== SNX2, Sorting nexin-2, Gallus gallus ==

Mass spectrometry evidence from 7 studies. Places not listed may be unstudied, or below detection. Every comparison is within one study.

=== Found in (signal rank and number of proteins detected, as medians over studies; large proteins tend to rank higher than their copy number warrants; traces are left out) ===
- bursa of Fabricius (Gallus gallus with Reticuloendotheliosis virus) [#320 of 5600 (1 study)]
- brain [#890 of 6300 (1 study)]
- liver [#870 of 5300 (1 study)]
- embryonic fibroblasts [#1000 of 2300 (1 study)]
- DT40 cells [#1600 of 5100 (2 studies, 1300 to 2000)]
- midbrain [#2100 of 5800 (1 study)]